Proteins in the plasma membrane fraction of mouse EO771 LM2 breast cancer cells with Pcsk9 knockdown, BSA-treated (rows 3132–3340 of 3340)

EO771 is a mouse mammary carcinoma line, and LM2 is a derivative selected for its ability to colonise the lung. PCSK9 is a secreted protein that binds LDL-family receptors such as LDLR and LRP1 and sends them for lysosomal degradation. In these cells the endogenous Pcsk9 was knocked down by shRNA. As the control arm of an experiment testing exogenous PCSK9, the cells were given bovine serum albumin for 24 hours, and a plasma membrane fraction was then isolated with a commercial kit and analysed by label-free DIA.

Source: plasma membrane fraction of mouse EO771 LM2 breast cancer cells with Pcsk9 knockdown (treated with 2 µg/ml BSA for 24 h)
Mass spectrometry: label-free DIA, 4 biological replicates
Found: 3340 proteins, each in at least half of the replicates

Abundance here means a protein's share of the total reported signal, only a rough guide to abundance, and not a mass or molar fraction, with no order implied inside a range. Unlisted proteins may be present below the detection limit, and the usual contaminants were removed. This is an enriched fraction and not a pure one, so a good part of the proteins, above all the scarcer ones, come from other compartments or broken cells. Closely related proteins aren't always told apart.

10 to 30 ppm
1-acyl-sn-glycerol-3-phosphate acyltransferase beta (Agpat2) [annotated in: endoplasmic reticulum]
Interferon-inducible protein AIM2 (Aim2) [annotated in: cytoplasm and inflammasome]
E3 ubiquitin-protein ligase AMFR (Amfr) [annotated in: endoplasmic reticulum]
3-oxoacyl-[acyl-carrier-protein] reductase (Cbr4) [annotated in: mitochondrion]
Centrin-2 (Cetn2) [annotated in: cytoplasm and cytoskeleton]
CCR4-NOT transcription complex subunit 7 (Cnot7) [annotated in: nucleus and cytoplasm]
Dynein axonemal assembly factor 5 (Dnaaf5) [annotated in: cytoplasm and cytoplasmic granule]
Dynamin-1 (Dnm1) [annotated in: cell membrane and membrane]
DNA (cytosine-5)-methyltransferase 1 (Dnmt1) [annotated in: nucleus and cytoplasm]
2-(3-amino-3-carboxypropyl)histidine synthase subunit 2 (Dph2)
FAT atypical cadherin 1 (Fat1)
Beta-galactosidase (Glb1) [annotated in: lysosome]
G-rich sequence factor 1 (Grsf1) [annotated in: mitochondrion]
General transcription factor IIF subunit 2 (Gtf2f2) [annotated in: nucleus]
HAUS augmin-like complex subunit 4 (Haus4) [annotated in: cytoplasm and cytoskeleton]
HEAT repeat-containing protein 6 (Heatr6)
Importin-8 (Ipo8) [annotated in: cytoplasm and nucleus]
Legumain (Lgmn) [annotated in: lysosome]
LIM domain-containing protein 1 (Limd1) [annotated in: cytoplasm and nucleus]
Low-density lipoprotein receptor-related protein 2 (Lrp2) [annotated in: apical cell membrane and endosome lumen]
Leucine-rich repeat-containing protein 75A (Lrrc75a)
Hippocampus abundant transcript 1 protein (Mfsd14a) [annotated in: membrane]
Multiple inositol polyphosphate phosphatase 1 (Minpp1) [annotated in: endoplasmic reticulum and secreted]
Mortality factor 4-like protein 2 (Morf4l2) [annotated in: nucleus]
Mitochondrial pyruvate carrier 2 (Mpc2) [annotated in: mitochondrion]
3-mercaptopyruvate sulfurtransferase (Mpst) [annotated in: cytoplasm and mitochondrion]
Double-strand break repair protein MRE11 (Mre11) [annotated in: nucleus and chromosome]
Small ribosomal subunit protein mS23 (Mrps23) [annotated in: mitochondrion]
Neuroblastoma-amplified sequence (Nbas)
NADH dehydrogenase [ubiquinone] 1 alpha subcomplex subunit 9, mitochondrial (Ndufa9) [annotated in: mitochondrion]
Nuclear factor NF-kappa-B p105 subunit (Nfkb1) [annotated in: cytoplasm and nucleus]
FMR1-interacting protein NUFIP2 (Nufip2) [annotated in: nucleus and cytoplasm]
Peptidyl-prolyl cis-trans isomerase NIMA-interacting 1 (Pin1) [annotated in: nucleus and cytoplasm]
Peptidyl-prolyl cis-trans isomerase NIMA-interacting 4 (Pin4) [annotated in: nucleus and nucleolus]
GDP-fucose protein O-fucosyltransferase 1 (Pofut1) [annotated in: endoplasmic reticulum]
DNA-directed RNA polymerase II subunit RPB2 (Polr2b) [annotated in: nucleus]
Phosphatidylserine synthase 1 (Ptdss1) [annotated in: endoplasmic reticulum]
Regulation of nuclear pre-mRNA domain-containing protein 1B (Rprd1b) [annotated in: nucleus]
Solute carrier family 26 member 6 (Slc26a6) [annotated in: cell membrane and apical cell membrane]
TBC1 domain family member 9B (Tbc1d9b) [annotated in: membrane]
FAST kinase domain-containing protein 4 (Tbrg4) [annotated in: mitochondrion]
Nucleolysin TIAR (Tial1) [annotated in: nucleus and cytoplasm]
Protein timeless homolog (Timeless) [annotated in: nucleus and chromosome]
Transmembrane protein 198b (Tmem198b)
Cellular tumor antigen p53 (Tp53) [annotated in: cytoplasm and nucleus]
Speckle targeted PIP5K1A-regulated poly(A) polymerase (Tut1) [annotated in: nucleus and nucleolus]
Cytochrome b-c1 complex subunit Rieske, mitochondrial (Uqcrfs1) [annotated in: mitochondrion]
WD repeat-containing protein 37 (Wdr37) [annotated in: cytoplasm and nucleus]
E3 ubiquitin-protein ligase ZNF598 (Znf598) [annotated in: cytoplasm and cytosol]
Zinc finger SWIM domain-containing protein 8 (Zswim8) [annotated in: cytoplasm and cytosol]

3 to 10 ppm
RIKEN cDNA 2200002D01 gene (2200002D01Rik)
RIKEN cDNA 2900026A02 gene (2900026A02Rik)
ATP-binding cassette sub-family A member 7 (Abca7) [annotated in: cell membrane and Golgi]
ATP-binding cassette sub-family C member 3 (Abcc3) [annotated in: basolateral cell membrane and basal cell membrane]
ATP-binding cassette sub-family F member 3 (Abcf3)
Phosphatidylserine lipase ABHD16A (Abhd16a) [annotated in: membrane]
Acyl-coenzyme A thioesterase 2, mitochondrial (Acot2) [annotated in: mitochondrion]
Activin receptor type-2A (Acvr2a) [annotated in: cell membrane]
GTP:AMP phosphotransferase AK3, mitochondrial (Ak3) [annotated in: mitochondrion]
Adenylate kinase isoenzyme 6 (Ak6) [annotated in: cytoplasm and nucleus]
Anaphase-promoting complex subunit 5 (Anapc5) [annotated in: nucleus and cytoplasm]
Serine/threonine-protein phosphatase 6 regulatory ankyrin repeat subunit A (Ankrd28) [annotated in: nucleus and nucleoplasm]
Aquaporin-1 (Aqp1) [annotated in: cell membrane]
Rho GTPase-activating protein 5 (Arhgap5) [annotated in: cytoplasm and cell membrane]
E3 ubiquitin-protein ligase ARIH2 (Arih2) [annotated in: nucleus and cytoplasm]
Armadillo repeat-containing protein 6 (Armc6)
Aryl hydrocarbon receptor nuclear translocator (Arnt) [annotated in: nucleus]
Abnormal spindle-like microcephaly-associated protein homolog (Aspm) [annotated in: cytoplasm and cytoskeleton]
Ataxin-3 (Atxn3) [annotated in: nucleus and lysosome]
Bcl-2-like protein 1 (Bcl2l1) [annotated in: mitochondrion and nucleus]
Ribosome biogenesis protein BRX1 homolog (Brix1) [annotated in: nucleus and nucleolus]
Vacuolar fusion protein CCZ1 homolog (Ccz1) [annotated in: lysosome]
Serine/threonine-protein kinase MRCK alpha (Cdc42bpa) [annotated in: cytoplasm and cell projection]
Cyclin-dependent kinase 5 (Cdk5) [annotated in: nucleus and cytoplasm]
Cyclin-dependent kinase 9 (Cdk9) [annotated in: nucleus and cytoplasm]
Centromere-associated protein E (Cenpe) [annotated in: cytoplasm and cytoskeleton]
Choline/ethanolamine kinase (Chkb)
Charged multivesicular body protein 7 (Chmp7) [annotated in: cytoplasm and nucleus]
Inhibitor of nuclear factor kappa-B kinase subunit alpha (Chuk) [annotated in: cytoplasm and nucleus]
Lipid scramblase CLPTM1L (Clptm1l) [annotated in: endoplasmic reticulum]
CCR4-NOT transcription complex subunit 10 (Cnot10) [annotated in: cytoplasm and nucleus]
CB1 cannabinoid receptor-interacting protein 1 (Cnrip1)
Conserved oligomeric Golgi complex subunit 2 (Cog2) [annotated in: Golgi]
Collagen alpha-2(VI) chain (Col6a2) [annotated in: secreted and extracellular space]
Coactosin-like protein (Cotl1) [annotated in: cytoplasm and cytoskeleton]
Macrophage colony-stimulating factor 1 (Csf1) [annotated in: cell membrane and secreted]
Small ribosomal subunit protein mS29 (Dap3) [annotated in: mitochondrion]
ATP-dependent DNA/RNA helicase DHX36 (Dhx36) [annotated in: nucleus and cytoplasm]
Protein diaphanous homolog 1 (Diaph1) [annotated in: cell membrane and cell projection]
H/ACA ribonucleoprotein complex subunit DKC1 (Dkc1) [annotated in: nucleus and nucleolus]
DnaJ homolog subfamily C member 11 (Dnajc11) [annotated in: mitochondrion]
ELKS/Rab6-interacting/CAST family member 1 (Erc1) [annotated in: cytoplasm and cytoskeleton]
Endoplasmic reticulum-Golgi intermediate compartment protein 3 (Ergic3) [annotated in: endoplasmic reticulum and Golgi]
Protein phosphatase EYA3 (Eya3) [annotated in: cytoplasm and nucleus]
Proteinase-activated receptor 2 (F2rl1) [annotated in: cell membrane]
F-box/WD repeat-containing protein 11 (Fbxw11) [annotated in: cytoplasm and nucleus]
FK506-binding protein 15 (Fkbp15) [annotated in: cytoplasm and cell projection]
Protein farnesyltransferase subunit beta (Fntb)
Guanidinoacetate N-methyltransferase (Gamt) [annotated in: cell projection and microvillus]
GAS2-like protein 1 (Gas2l1) [annotated in: cytoplasm and cytoskeleton]
Glutathione hydrolase 5 proenzyme (Ggt5) [annotated in: membrane]
DNA replication complex GINS protein PSF2 (Gins2) [annotated in: nucleus and chromosome]
GTP-binding protein 4 (Gtpbp4) [annotated in: nucleus and nucleolus]
HEAT repeat-containing protein 5B (Heatr5b) [annotated in: cytoplasm and perinuclear region]
E3 ubiquitin-protein ligase HERC2 (Herc2) [annotated in: cytoplasm and cytoskeleton]
Estradiol 17-beta-dehydrogenase 11 (Hsd17b11) [annotated in: endoplasmic reticulum and lipid droplet]
2-hydroxyacyl-CoA lyase 2 (Ilvbl) [annotated in: endoplasmic reticulum]
Inositol polyphosphate 1-phosphatase (Inpp1)
IQ calmodulin-binding motif-containing protein 1 (Iqcb1) [annotated in: cytoplasm and cytoskeleton]
Interferon regulatory factor 2-binding protein 2 (Irf2bp2) [annotated in: cytoplasm and nucleus]
Josephin-1 (Josd1) [annotated in: cell membrane and cytoplasm]
BTB/POZ domain-containing protein KCTD5 (Kctd5) [annotated in: cytoplasm and cytosol]
Kinesin-like protein KIF3A (Kif3a) [annotated in: cytoplasm and cytoskeleton]
Leucine zipper transcription factor-like protein 1 (Lztfl1) [annotated in: cytoplasm]
Mitotic spindle assembly checkpoint protein MAD1 (Mad1l1) [annotated in: nucleus and chromosome]
Maternal embryonic leucine zipper kinase (Melk) [annotated in: cell membrane]
Molybdate-anion transporter (Mfsd5) [annotated in: cell membrane]
Misshapen-like kinase 1 (Mink1) [annotated in: cytoplasm and postsynaptic density]
Muskelin (Mkln1) [annotated in: cytoplasm and cytosol]
Adenylyltransferase and sulfurtransferase MOCS3 (Mocs3) [annotated in: cytoplasm and cytosol]
Large ribosomal subunit protein uL23m (Mrpl23) [annotated in: mitochondrion]
Small ribosomal subunit protein uS9m (Mrps9) [annotated in: mitochondrion]
NADH dehydrogenase [ubiquinone] iron-sulfur protein 8, mitochondrial (Ndufs8) [annotated in: mitochondrion]
NADH dehydrogenase [ubiquinone] flavoprotein 1, mitochondrial (Ndufv1) [annotated in: mitochondrion]
Nestin (Nes)
NFU1 iron-sulfur cluster scaffold homolog, mitochondrial (Nfu1) [annotated in: mitochondrion and cytoplasm]
Nucleolar complex protein 4 homolog (Noc4l) [annotated in: nucleus and nucleolus]
Nucleobindin-2 (Nucb2) [annotated in: cytoplasm and perikaryon]
Nuclear ubiquitous casein and cyclin-dependent kinase substrate 1 (Nucks1) [annotated in: nucleus and chromosome]
Nuclear pore complex protein Nup160 (Nup160) [annotated in: nucleus and nuclear pore complex]
OCIA domain-containing protein 2 (Ociad2) [annotated in: endosome and mitochondrion]
Ogdhl protein (Ogdhl)
Phosphofurin acidic cluster sorting protein 1 (Pacs1) [annotated in: Golgi]
Procollagen C-endopeptidase enhancer 2 (Pcolce2) [annotated in: secreted]
Pyruvate dehydrogenase protein X component, mitochondrial (Pdhx) [annotated in: mitochondrion]
Pyroglutamyl-peptidase 1 (Pgpep1) [annotated in: cytoplasm]
Phosphorylated adapter RNA export protein (Phax) [annotated in: nucleus and nucleoplasm]
Serine/threonine-protein kinase N1 (Pkn1) [annotated in: cytoplasm and nucleus]
85/88 kDa calcium-independent phospholipase A2 (Pla2g6) [annotated in: cytoplasm and cell membrane]
Protein O-glucosyltransferase 1 (Poglut1) [annotated in: endoplasmic reticulum]
DNA-directed RNA polymerase I subunit RPA49 (Polr1e) [annotated in: nucleus and nucleolus]
DNA-directed RNA polymerase I subunit RPA43 (Polr1f) [annotated in: nucleus and nucleolus]
Protein phosphatase 1 regulatory subunit 16A (Ppp1r16a) [annotated in: cell membrane]
DNA primase large subunit (Prim2)
Serine/threonine-protein kinase D3 (Prkd3) [annotated in: cytoplasm and membrane]
PC4 and SFRS1-interacting protein (Psip1) [annotated in: nucleus]
Sulfhydryl oxidase 2 (Qsox2) [annotated in: membrane]
Ras-related protein Rab-20 (Rab20) [annotated in: cytoplasmic vesicle and phagosome]
Rap1 GTPase-activating protein 1 (Rap1gap) [annotated in: Golgi]
Ras association (RalGDS/AF-6) and pleckstrin homology domains 1 (Raph1)
Ras association domain-containing protein 8 (Rassf8)
Pre-mRNA-splicing factor RBM22 (Rbm22) [annotated in: nucleus and cytoplasm]
N-acylglucosamine 2-epimerase (Renbp)
Replication factor C subunit 1 (Rfc1) [annotated in: nucleus]
Rhomboid-related protein 2 (Rhbdl2) [annotated in: cell membrane]
Rapamycin-insensitive companion of mTOR (Rictor) [annotated in: cell membrane and endoplasmic reticulum]
RAB7A-interacting MON1-CCZ1 complex subunit 1 (Rimoc1) [annotated in: cytoplasm and cytosol]
Ribonuclease H2 subunit B (Rnaseh2b) [annotated in: nucleus]
Protein XRP2 (Rp2) [annotated in: cell membrane and cell projection]
Ribosomal protein S6 kinase alpha-1 (Rps6ka1) [annotated in: nucleus and cytoplasm]
Protein SAAL1 (Saal1) [annotated in: nucleus]
Serine/threonine-protein kinase SIK3 (Sik3) [annotated in: cytoplasm]
Sialin (Slc17a5) [annotated in: basolateral cell membrane and cytoplasmic vesicle]
Equilibrative nucleoside transporter 3 (Slc29a3) [annotated in: lysosome and late endosome membrane]
Acetyl-coenzyme A transporter 1 (Slc33a1) [annotated in: endoplasmic reticulum]
Proton-coupled amino acid transporter 1 (Slc36a1) [annotated in: cell membrane and apical cell membrane]
SWI/SNF-related matrix-associated actin-dependent regulator of chromatin subfamily D member 2 (Smarcd2) [annotated in: nucleus]
U5 small nuclear ribonucleoprotein 200 kDa helicase (Snrnp200) [annotated in: nucleus]
Steroid receptor RNA activator 1 (Sra1) [annotated in: nucleus and cytoplasm]
Cohesin subunit SA-2 (Stag2) [annotated in: nucleus and chromosome]
Stromal interaction molecule 1 (Stim1) [annotated in: cell membrane and endoplasmic reticulum]
Stromal interaction molecule 2 (Stim2) [annotated in: endoplasmic reticulum]
Synaptojanin-1 (Synj1) [annotated in: cytoplasm and perinuclear region]
Tubulin-specific chaperone E (Tbce) [annotated in: cytoplasm and cytoskeleton]
Transducin beta-like protein 3 (Tbl3) [annotated in: nucleus and nucleolus]
Testis-expressed protein 2 (Tex2) [annotated in: endoplasmic reticulum and nucleus]
Mitochondrial import inner membrane translocase subunit Tim17-A (Timm17a) [annotated in: mitochondrion]
Translation machinery-associated protein 16 (Tma16) [annotated in: nucleus]
Transmembrane protein 94 (Tmem94) [annotated in: endoplasmic reticulum]
Tumor necrosis factor alpha-induced protein 2 (Tnfaip2)
Torsin-3A (Tor3a) [annotated in: cytoplasm and endoplasmic reticulum]
Protein tweety homolog 3 (Ttyh3) [annotated in: cell membrane]
Tubulin gamma-1 chain (Tubg1) [annotated in: cytoplasm and cytoskeleton]
Thioredoxin, mitochondrial (Txn2) [annotated in: mitochondrion]
Thioredoxin domain-containing protein 12 (Txndc12) [annotated in: endoplasmic reticulum]
Ubiquitin carboxyl-terminal hydrolase 12 (Usp12) [annotated in: nucleus and cytoplasm]
Protein UXT (Uxt) [annotated in: cytoplasm and nucleus]
Vacuole membrane protein 1 (Vmp1) [annotated in: endoplasmic reticulum and cell membrane]
Wings apart-like protein homolog (Wapl) [annotated in: nucleus and chromosome]
Transcriptional coactivator YAP1 (Yap1) [annotated in: cytoplasm and nucleus]
mRNA decay activator protein ZFP36L2 (Zfp36l2) [annotated in: nucleus and cytoplasm]

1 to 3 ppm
Actin filament-associated protein 1 (Afap1) [annotated in: cytoplasm and cytoskeleton]
Follistatin-related protein 1 (Fstl1) [annotated in: secreted]
Integrin-linked kinase-associated serine/threonine phosphatase 2C (Ilkap) [annotated in: cytoplasm]
Integrator complex subunit 3 (Ints3) [annotated in: nucleus and cytoplasm]
Small ribosomal subunit protein uS5m (Mrps5) [annotated in: mitochondrion]
NADH dehydrogenase [ubiquinone] 1 alpha subcomplex subunit 8 (Ndufa8) [annotated in: mitochondrion]
P2Y purinoceptor 2 (P2ry2) [annotated in: cell membrane]
Regulator of G-protein signaling 12 (Rgs12) [annotated in: nucleus and cytoplasm]
Receptor-interacting serine/threonine-protein kinase 1 (Ripk1) [annotated in: cytoplasm and cell membrane]
Serine/threonine-protein kinase TAO3 (Taok3) [annotated in: cytoplasm and cell membrane]
Transient receptor potential cation channel subfamily M member 7 (Trpm7) [annotated in: cell membrane and cytoplasmic vesicle membrane]
Ubiquitin-conjugating enzyme E2 G1 (Ube2g1)
Cytochrome b-c1 complex subunit 7 (Uqcrb) [annotated in: mitochondrion]
Vitamin K epoxide reductase complex subunit 1-like protein 1 (Vkorc1l1) [annotated in: endoplasmic reticulum]

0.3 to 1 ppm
Large ribosomal subunit protein uL10m (Mrpl10) [annotated in: mitochondrion]
Bifunctional 3'-phosphoadenosine 5'-phosphosulfate synthase 1 (Papss1)
Protein phosphatase 1B (Ppm1b) [annotated in: cytoplasm and cytosol]
Ubiquitin-like domain-containing CTD phosphatase 1 (Ublcp1) [annotated in: nucleus]